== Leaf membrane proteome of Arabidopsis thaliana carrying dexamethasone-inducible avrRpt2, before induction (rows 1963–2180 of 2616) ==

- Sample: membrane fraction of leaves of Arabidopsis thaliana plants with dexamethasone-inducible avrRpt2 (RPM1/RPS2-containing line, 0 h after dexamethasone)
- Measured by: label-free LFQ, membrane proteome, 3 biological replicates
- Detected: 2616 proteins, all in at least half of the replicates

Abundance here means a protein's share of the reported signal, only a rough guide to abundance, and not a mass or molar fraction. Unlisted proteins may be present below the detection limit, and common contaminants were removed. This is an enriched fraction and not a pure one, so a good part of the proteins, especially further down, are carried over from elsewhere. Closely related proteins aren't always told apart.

1963. Respiratory burst oxidase homolog protein D (RBOHD): 22 ppm, usual location: membrane
1964. Leucine-rich repeat (LRR) family protein (At1g49750): 22 ppm
1965. Serine/arginine-rich splicing factor RSZ22 (RSZ22/RSZ22A): 22 ppm, usual location: nucleus and nucleolus
1966. Protein HLB1 (HLB1): 22 ppm, usual location: cytoplasm and endomembrane system
1967. Eukaryotic aspartyl protease family protein (At3g02740): 22 ppm, found in 2 of 3
1968. Exocyst complex component SEC6 (SEC6): 22 ppm, usual location: cytoplasm and cytosol
1969. Proliferating cell nuclear antigen 2 (PCNA2/PCNA): 22 ppm, usual location: nucleus
1970. Protein NRT1/ PTR FAMILY 1.2 (NPF1.2): 22 ppm, usual location: cell membrane
1971. Auxin transport protein BIG (BIG): 22 ppm, usual location: membrane
1972. Non-specific phospholipase C3 (NPC3): 22 ppm
1973. Protein argonaute 1 (AGO1): 22 ppm, usual location: cytoplasm
1974. Adenylate kinase 2, chloroplastic (At5g47840): 22 ppm, usual location: plastid and chloroplast
1975. unknown protein (At2g43945): 21 ppm
1976. Monothiol glutaredoxin-S14, chloroplastic (GRXS14): 21 ppm, usual location: plastid and chloroplast
1977. PsbP domain-containing protein 6, chloroplastic (PPD6): 21 ppm, found in 2 of 3, usual location: plastid and chloroplast
1978. Transport protein particle (TRAPP) component (AT5G54750): 21 ppm
1979. ABC transporter F family member 1 (ABCF1): 21 ppm, found in 2 of 3
1980. Serine/threonine-protein phosphatase 5 (PAPP5): 21 ppm, usual location: endoplasmic reticulum and nucleus
1981. DEAD-box ATP-dependent RNA helicase 12 (RH12/RH6): 21 ppm, usual location: cytoplasm and p-body
1982. Probable methyltransferase PMT18 (At1g33170): 21 ppm, usual location: endoplasmic reticulum
1983. nucleotidyltransferases (At3g61690): 21 ppm, found in 2 of 3
1984. H/ACA ribonucleoprotein complex subunit 4 (CBF5): 21 ppm, usual location: nucleus and nucleolus
1985. GDP-mannose 4,6 dehydratase 2 (MUR1): 21 ppm
1986. Acyl carrier protein 1, mitochondrial (MTACP1): 21 ppm, usual location: mitochondrion
1987. Haloacid dehalogenase-like hydrolase domain-containing protein At4g39970 (At4g39970): 21 ppm, usual location: plastid and chloroplast
1988. UDP-xylose transporter 3 (UXT3): 21 ppm, found in 2 of 3, usual location: Golgi
1989. Cyclin-dependent kinase A-1 (CDKA-1): 21 ppm, usual location: cytoplasm and nucleus
1990. Cytochrome B5 isoform C (CYTB5-C): 21 ppm, found in 2 of 3, usual location: endoplasmic reticulum
1991. Probable dolichyl-diphosphooligosaccharide--protein glycosyltransferase subunit 3B (OST3B): 21 ppm, usual location: endoplasmic reticulum
1992. appr-1-p processing enzyme family protein (At2g40600): 21 ppm, found in 2 of 3
1993. CBS domain-containing protein CBSX6 (CBSX6): 21 ppm, usual location: vacuole
1994. Ran-binding protein 1 homolog c (RANBP1C): 21 ppm, usual location: nucleus and nuclear pore complex
1995. Ultraviolet-B receptor UVR8 (UVR8): 21 ppm, found in 2 of 3, usual location: nucleus and cytoplasm
1996. Acetylglutamate kinase, chloroplastic (NAGK): 21 ppm, usual location: plastid and chloroplast
1997. GMP synthase (glutamine-hydrolyzing), putative / glutamine amidotransferase, putative (AT1G63660): 21 ppm
1998. Probable cysteine protease RD21B (RD21B): 21 ppm, found in 2 of 3
1999. Monothiol glutaredoxin-S15, mitochondrial (GRXS15): 21 ppm, usual location: mitochondrion
2000. RNA-binding protein BRN1 (BRN1/BRN2): 21 ppm, usual location: cytoplasm
2001. unknown protein (AT5G55610): 21 ppm, found in 2 of 3
2002. Peptidyl-prolyl cis-trans isomerase FKBP16-4, chloroplastic (FKBP16-4): 21 ppm, found in 2 of 3, usual location: plastid and chloroplast
2003. Plastidial pyruvate kinase 1, chloroplastic (PKP1): 21 ppm, usual location: plastid and chloroplast
2004. Probable methyltransferase PMT15 (At4g00750): 21 ppm, usual location: Golgi
2005. Uncharacterized GPI-anchored protein At3g06035 (At3g06035): 21 ppm, usual location: cell membrane
2006. NAD(P)-binding Rossmann-fold superfamily protein (At2g37540): 21 ppm
2007. RNA-binding (RRM/RBD/RNP motifs) family protein (AT1G01080): 21 ppm
2008. Protein DJ-1 homolog D (DJ1D): 21 ppm, found in 2 of 3
2009. unknown protein (AT1G24560.1): 20 ppm
2010. Leucine-rich repeat protein kinase family protein (AT2G37050): 20 ppm
2011. Receptor-like protein kinase HERK 1 (HERK1): 20 ppm, usual location: cell membrane
2012. Protein EARLY-RESPONSIVE TO DEHYDRATION 7, chloroplastic (ERD7): 20 ppm, found in 2 of 3, usual location: plastid and chloroplast
2013. Nuclear transport factor 2 (NTF2) family protein with RNA binding (RRM-RBD-RNP motifs) domain (AT1G69250): 20 ppm
2014. BRASSINOSTEROID INSENSITIVE 1-associated receptor kinase 1 (BAK1/SERK5/SERK4/…): 20 ppm, usual location: cell membrane and endosome membrane
2015. Cytochrome P450 71B26 (CYP71B26/CYP71B34): 20 ppm, usual location: membrane
2016. Calcium-transporting ATPase 1 (ACA1): 20 ppm, usual location: plastid and chloroplast
2017. Adenine nucleotide alpha hydrolases-like superfamily protein (At3g62550): 20 ppm
2018. Universal stress protein A-like protein (At3g01520): 20 ppm
2019. Beta-glucosidase 26, peroxisomal (BGLU26): 20 ppm, found in 2 of 3, usual location: peroxisome
2020. S-adenosylmethionine carrier 1, chloroplastic/mitochondrial (SAMC1/SAMC2): 20 ppm, found in 2 of 3, usual location: mitochondrion and plastid
2021. Putative 4-hydroxy-4-methyl-2-oxoglutarate aldolase 1 (At3g02770/At5g16450): 20 ppm
2022. Nudix hydrolase 7 (NUDT7): 20 ppm, found in 2 of 3, usual location: nucleus and cytoplasm
2023. Probable methyltransferase PMT21 (ERD3): 20 ppm, found in 2 of 3, usual location: endoplasmic reticulum
2024. Phenylalanine--tRNA ligase, chloroplastic/mitochondrial (At3g58140): 20 ppm, usual location: plastid and chloroplast
2025. SWIB/MDM2 domain superfamily protein (AT2G14880): 20 ppm
2026. cAMP-regulated phosphoprotein 19-related protein (AT5G64130): 20 ppm
2027. Exocyst complex component SEC5A (SEC5A): 20 ppm, usual location: cytoplasm and cytosol
2028. Peroxidase 42 (PER42): 20 ppm, usual location: secreted
2029. Metallothionein-like protein 3 (MT3): 20 ppm
2030. Protochlorophyllide-dependent translocon component 52, chloroplastic (PTC52): 20 ppm, usual location: plastid and chloroplast
2031. oxidoreductase, zinc-binding dehydrogenase family protein (AT4G21580): 20 ppm
2032. Prolyl oligopeptidase family protein (AT1G76140): 20 ppm, found in 2 of 3
2033. Probable pectate lyase 8 (At3g07010): 20 ppm
2034. Sorting nexin 2A (SNX2A): 20 ppm, found in 2 of 3, usual location: cytoplasm and endosome membrane
2035. Octicosapeptide/Phox/Bem1p family protein (At2g01190): 20 ppm
2036. Bifunctional D-cysteine desulfhydrase/1-aminocyclopropane-1-carboxylate deaminase, mitochondrial (DCD): 20 ppm, usual location: mitochondrion
2037. 25.3 kDa vesicle transport protein SEC22-1 (SEC221): 20 ppm, found in 2 of 3, usual location: Golgi and endoplasmic reticulum
2038. Eukaryotic aspartyl protease family protein (AT3G52500.1): 20 ppm
2039. Tautomerase/MIF superfamily protein (AT5G01650): 20 ppm
2040. Fasciclin-like arabinogalactan protein 16 (FLA16/FLA15): 20 ppm, usual location: secreted
2041. Rhomboid-like protein 19 (RBL19): 19 ppm, usual location: membrane
2042. Glutathione S-transferase family protein (AT5G42150.1): 19 ppm
2043. Peptidyl-prolyl cis-trans isomerase CYP19-3 (CYP19-3): 19 ppm, usual location: cytoplasm
2044. LETM1-like protein (AT3G59820.1): 19 ppm
2045. Pre-mRNA-processing factor 19 homolog 2 (PRP19B): 19 ppm, usual location: nucleus
2046. Protein STRICTOSIDINE SYNTHASE-LIKE 10 (SSL10): 19 ppm, found in 2 of 3, usual location: vacuole
2047. Berberine bridge enzyme-like 19 (At4g20830): 19 ppm, found in 2 of 3, usual location: secreted and cell wall
2048. Aldolase superfamily protein (AT1G12230): 19 ppm, found in 2 of 3
2049. Protein HIGH CHLOROPHYLL FLUORESCENCE PHENOTYPE 244, chloroplastic (HCF244): 19 ppm, found in 2 of 3, usual location: plastid and chloroplast
2050. Mitogen-activated protein kinase kinase 5 (MKK5): 19 ppm, found in 2 of 3
2051. Subtilisin-like protease SBT1.8 (SBT1.8): 19 ppm, usual location: secreted
2052. Sterol 3-beta-glucosyltransferase UGT80A2 (UGT80A2): 19 ppm
2053. Protein of unknown function (DUF3754) (At3g19340): 19 ppm, found in 2 of 3
2054. Plant invertase/pectin methylesterase inhibitor superfamily protein (AT5G62350.1): 19 ppm, found in 2 of 3
2055. Fatty-acid-binding protein 1 (FAP1): 19 ppm, usual location: plastid and chloroplast
2056. 2-C-methyl-D-erythritol 2,4-cyclodiphosphate synthase, chloroplastic (ISPF): 19 ppm, usual location: plastid and chloroplast
2057. Vesicle-associated membrane protein 727 (VAMP727): 19 ppm, usual location: early endosome membrane and endosome membrane
2058. Bifunctional monothiol glutaredoxin-S16, chloroplastic (GRXS16): 19 ppm, usual location: plastid and chloroplast
2059. Photosynthetic NDH subunit of subcomplex B 1, chloroplastic (PNSB1): 19 ppm, usual location: plastid and chloroplast
2060. Bet1-like SNARE 1-1 (BET11): 19 ppm, found in 2 of 3, usual location: Golgi and endoplasmic reticulum
2061. RGS1-HXK1-interacting protein 1 (RHIP1): 19 ppm
2062. Probable cytosolic oligopeptidase A (CYOP): 19 ppm, usual location: cytoplasm and cytosol
2063. V-type proton ATPase subunit a1 (VHA-a1): 19 ppm, found in 2 of 3, usual location: vacuole and Golgi
2064. Adenine nucleotide alpha hydrolases-like superfamily protein (At1g09740): 19 ppm, found in 2 of 3
2065. Homogentisate solanesyltransferase, chloroplastic (HST): 19 ppm, found in 2 of 3, usual location: plastid and chloroplast
2066. Calcium-transporting ATPase 2, plasma membrane-type (ACA2): 19 ppm, found in 2 of 3, usual location: endoplasmic reticulum
2067. ABC transporter D family member 1 (ABCD1): 19 ppm, usual location: peroxisome and glyoxysome membrane
2068. Probable receptor-like protein kinase At2g47060 (At2g47060): 19 ppm
2069. Callose synthase 10 (CALS10): 19 ppm, usual location: cell membrane
2070. Peptidyl-prolyl cis-trans isomerase CYP21-4 (CYP21-4): 19 ppm, found in 2 of 3, usual location: membrane
2071. Large ribosomal subunit protein eL34z (RPL34A): 19 ppm
2072. Methionine aminopeptidase 2B (MAP2B): 19 ppm, found in 2 of 3, usual location: cytoplasm
2073. Probable methyltransferase PMT26 (At5g64030): 19 ppm, usual location: Golgi
2074. ABC transporter B family member 21 (ABCB21/ABCB4): 19 ppm, usual location: membrane
2075. L-galactose dehydrogenase (LGALDH): 19 ppm
2076. Cytosolic enolase 3 (ENO3): 19 ppm, usual location: cytoplasm and nucleus
2077. alpha/beta-Hydrolases superfamily protein (AT3G23570.1): 19 ppm, found in 2 of 3
2078. NADH dehydrogenase [ubiquinone] 1 alpha subcomplex subunit 8-B (At5g18800/At3g06310): 19 ppm, found in 2 of 3, usual location: mitochondrion
2079. YbaK/aminoacyl-tRNA synthetase-associated domain (AT1G44835): 19 ppm
2080. Polygalacturonate 4-alpha-galacturonosyltransferase (GAUT1): 19 ppm, usual location: Golgi
2081. Acetolactate synthase small subunit 1, chloroplastic (AHASS1): 19 ppm, found in 2 of 3, usual location: plastid and chloroplast
2082. Oligopeptide transporter 3 (OPT3): 19 ppm, found in 2 of 3, usual location: membrane
2083. D-lactate dehydrogenase [cytochrome], mitochondrial (DLD): 18 ppm, usual location: mitochondrion
2084. Peptidyl-prolyl cis-trans isomerase FKBP15-2 (FKBP15-2): 18 ppm, usual location: endoplasmic reticulum
2085. Cysteine-rich receptor-like protein kinase 2 (CRK2): 18 ppm, usual location: membrane
2086. DEAD-box ATP-dependent RNA helicase 26 (RH26): 18 ppm
2087. Sulfoquinovosyl transferase SQD2 (SQD2): 18 ppm, usual location: plastid and chloroplast
2088. Methionine S-methyltransferase (MMT1): 18 ppm, usual location: cytoplasm
2089. PRA1 family protein B1 (PRA1B1): 18 ppm, found in 2 of 3, usual location: endosome membrane
2090. Presenilin-like protein At2g29900 (At2g29900): 18 ppm, found in 2 of 3, usual location: endoplasmic reticulum and Golgi
2091. Calcium-dependent lipid-binding (CaLB domain) family protein (At4g34150): 18 ppm
2092. NADH dehydrogenase [ubiquinone] 1 beta subcomplex subunit 3-A (At2g02510/At1g14450): 18 ppm, usual location: mitochondrion
2093. DNA damage-repair/toleration protein DRT102 (DRT102): 18 ppm
2094. Monothiol glutaredoxin-S17 (GRXS17): 18 ppm, found in 2 of 3, usual location: cytoplasm
2095. Mitochondrial import inner membrane translocase subunit TIM23-2 (TIM23-2): 18 ppm, usual location: mitochondrion
2096. Vacuolar protein sorting-associated protein 41 homolog (VPS41): 18 ppm
2097. Thioredoxin-like protein CXXS1 (CXXS1): 18 ppm, usual location: cytoplasm
2098. Vacuolar protein sorting-associated protein 2 homolog 1 (VPS2.1): 18 ppm, usual location: endosome
2099. Transmembrane emp24 domain-containing protein p24delta10 (At1g69460): 18 ppm, usual location: endoplasmic reticulum and Golgi
2100. DNA-directed RNA polymerase subunit alpha (rpoA): 18 ppm, usual location: plastid and chloroplast
2101. Transcription initiation factor TFIID subunit 15b (TAF15B): 18 ppm, usual location: nucleus
2102. Beta-fructofuranosidase, insoluble isoenzyme CWINV1 (CWINV1): 18 ppm, usual location: secreted and extracellular space
2103. DEK domain-containing chromatin-associated protein 3 (DEK3): 18 ppm, usual location: nucleus and nucleolus
2104. Small ribosomal subunit protein uS17y (RPS11B): 18 ppm, usual location: cytoplasm
2105. Sucrose nonfermenting 4-like protein (SNF4): 18 ppm, usual location: nucleus and cytoplasm
2106. Selenium-binding protein 2 (SBP2): 18 ppm, found in 2 of 3
2107. Protein ROOT HAIR DEFECTIVE 3 homolog 1 (At1g72960): 18 ppm, usual location: endoplasmic reticulum
2108. Protein translocase subunit SECA1, chloroplastic (SECA1): 18 ppm, found in 2 of 3, usual location: plastid and chloroplast
2109. Trifunctional UDP-glucose 4,6-dehydratase/UDP-4-keto-6-deoxy-D-glucose 3,5-epimerase/UDP-4-keto-L-rhamnose-reductase RHM2 (RHM2): 18 ppm
2110. NAD(P)H-quinone oxidoreductase subunit M, chloroplastic (ndhM): 18 ppm, found in 2 of 3, usual location: plastid and chloroplast
2111. Glutathione reductase, chloroplastic (EMB2360): 18 ppm, found in 2 of 3, usual location: plastid and chloroplast
2112. Zinc finger CCCH domain-containing protein 33 (ZFN1): 18 ppm, usual location: nucleus
2113. Phosphoglycerate mutase-like protein 1 (At5g64460): 18 ppm
2114. Large ribosomal subunit protein P1z (RPP1B): 18 ppm
2115. SNF1-related protein kinase regulatory subunit gamma-1-like (CBSCBS2): 18 ppm
2116. unknown protein (At5g23920): 18 ppm
2117. PRA1 family protein E (PRA1E): 18 ppm, usual location: endosome membrane
2118. Protein of unknown function, DUF538 (At5g19860): 18 ppm
2119. Ureidoglycolate hydrolase (UAH): 18 ppm, usual location: endoplasmic reticulum
2120. Golgin candidate 6 (GC6): 17 ppm, usual location: Golgi
2121. 4-hydroxy-3-methylbut-2-enyl diphosphate reductase, chloroplastic (ISPH): 17 ppm, found in 2 of 3, usual location: plastid and chloroplast
2122. Cytochrome c oxidase subunit 6b-2 (COX6B-2/COX6B-3): 17 ppm, found in 2 of 3, usual location: mitochondrion
2123. Tetraspanin-3 (TET3): 17 ppm, usual location: cell membrane
2124. Glutamate synthase 1 [NADH], chloroplastic (GLT1): 17 ppm, usual location: plastid and chloroplast
2125. Indole glucosinolate O-methyltransferase 4 (IGMT4): 17 ppm
2126. Probable inactive receptor kinase RLK902 (RLK902): 17 ppm, usual location: cell membrane
2127. RNA-binding (RRM/RBD/RNP motifs) family protein (AT5G40490.1): 17 ppm, found in 2 of 3
2128. SNAP25 homologous protein SNAP33 (SNAP33): 17 ppm, usual location: membrane
2129. Fumarylacetoacetase (FAH): 17 ppm, found in 2 of 3
2130. NAD(P)-linked oxidoreductase superfamily protein (AT2G21250): 17 ppm, found in 2 of 3
2131. ESCRT-related protein CHMP1B (CHMP1B): 17 ppm, usual location: cytoplasm and endosome membrane
2132. FKBP-like peptidyl-prolyl cis-trans isomerase family protein (At1g26550): 17 ppm
2133. PTI1-like tyrosine-protein kinase 2 (PTI12): 17 ppm
2134. Glycerol-3-phosphate acyltransferase, chloroplastic (ATS1): 17 ppm, usual location: plastid and chloroplast
2135. Dynamin-related protein 3A (DRP3A): 17 ppm, usual location: mitochondrion and peroxisome
2136. PLASMODESMATA CALLOSE-BINDING PROTEIN 4 (PDCB4): 17 ppm, found in 2 of 3, usual location: cell membrane and cell junction
2137. Glutathione S-transferase U27 (GSTU27): 17 ppm, usual location: cytoplasm and cytosol
2138. unknown protein (At3g57990): 17 ppm
2139. Calmodulin-like protein 10 (CML10): 17 ppm, found in 2 of 3
2140. LIMR family protein At5g01460 (At5g01460): 17 ppm, usual location: membrane
2141. Glycine-rich protein 3 (GRP3): 17 ppm, usual location: secreted and extracellular space
2142. Phospholipase D alpha 2 (PLDALPHA2): 17 ppm, found in 2 of 3, usual location: cytoplasm and membrane
2143. Chaperone protein ClpB3, chloroplastic (CLPB3): 17 ppm, usual location: plastid and chloroplast
2144. Methylcrotonoyl-CoA carboxylase subunit alpha, mitochondrial (MCCA): 17 ppm, usual location: mitochondrion
2145. Insulin-degrading enzyme-like 1, peroxisomal (PXM16): 17 ppm, usual location: peroxisome
2146. Glutamine--tRNA ligase, cytoplasmic (OVA9): 17 ppm, usual location: cytoplasm and cytosol
2147. unknown protein (AT5G53620): 17 ppm
2148. Protein CASP (CASP): 17 ppm, found in 2 of 3, usual location: Golgi
2149. Tubulin-folding cofactor A (TFCA): 17 ppm, found in 2 of 3
2150. Acyl-CoA-binding domain-containing protein 4 (ACBP4): 17 ppm, usual location: cytoplasm
2151. AICARFT/IMPCHase bienzyme family protein (AT2G35040): 17 ppm
2152. Peptidyl-prolyl cis-trans isomerase PASTICCINO1 (PAS1): 16 ppm, usual location: endoplasmic reticulum and cytoplasm
2153. Prefoldin subunit 1 (PFD1): 16 ppm, usual location: cytoplasm and nucleus
2154. GrpE protein homolog 2, mitochondrial (Mge2): 16 ppm, usual location: mitochondrion
2155. Aldehyde dehydrogenase family 3 member H1 (ALDH3H1): 16 ppm, found in 2 of 3
2156. AP-4 complex subunit mu (AP4M): 16 ppm, usual location: Golgi and membrane
2157. Protease Do-like 2, chloroplastic (DEGP2): 16 ppm, usual location: plastid and chloroplast
2158. wound-responsive protein-related (At3g07230): 16 ppm
2159. Translation initiation factor IF-1, chloroplastic (At4g11175): 16 ppm, usual location: plastid and chloroplast
2160. ribosomal protein-related (At1g16790): 16 ppm
2161. Exocyst complex component SEC10a (SEC10a): 16 ppm, usual location: cytoplasm and cytosol
2162. Dihydropyrimidine dehydrogenase (NADP(+)), chloroplastic (PYD1): 16 ppm, found in 2 of 3, usual location: plastid and chloroplast
2163. Calcium-binding protein CP1 (CP1): 16 ppm, found in 2 of 3, usual location: cytoplasm and cytosol
2164. Glutamine synthetase cytosolic isozyme 1-3 (GLN1-3): 16 ppm, found in 2 of 3, usual location: cytoplasm
2165. Heat shock protein 90-3 (HSP90-3): 16 ppm, found in 2 of 3, usual location: cytoplasm
2166. RPM1-interacting protein 4 (RIN4): 16 ppm, usual location: endomembrane system
2167. Cell division protein FtsZ homolog 1, chloroplastic (FTSZ1): 16 ppm, found in 2 of 3, usual location: plastid and chloroplast
2168. Protein TIC 56, chloroplastic (TIC56): 16 ppm, usual location: plastid and chloroplast
2169. unknown protein (At3g07568): 16 ppm
2170. Probable calcium-binding protein CML40 (CML40): 16 ppm
2171. homolog of Synechocystis YCF37 (AT2G23670.1): 16 ppm, found in 2 of 3
2172. Protein-tyrosine-phosphatase PTP1 (PTP1): 16 ppm, found in 2 of 3, usual location: cytoplasm and cytosol
2173. Non-specific lipid transfer protein GPI-anchored 31 (LTPG31): 16 ppm, found in 2 of 3, usual location: cell membrane
2174. ER membrane protein complex subunit 7 homolog (At4g32130): 16 ppm, usual location: membrane
2175. NAD(P)-binding Rossmann-fold superfamily protein (At5g10050): 16 ppm
2176. AP-5 complex subunit mu (AP5M): 16 ppm, found in 2 of 3, usual location: cytoplasmic vesicle membrane
2177. Inositol transporter 1 (INT1): 16 ppm, usual location: vacuole
2178. RNA-binding (RRM/RBD/RNP motifs) family protein (AT3G07810): 16 ppm
2179. Protein MANNAN SYNTHESIS-RELATED 2 (MSR2): 16 ppm, usual location: Golgi
2180. Delta-1-pyrroline-5-carboxylate dehydrogenase 12A1, mitochondrial (ALDH12A1): 16 ppm, found in 2 of 3, usual location: mitochondrion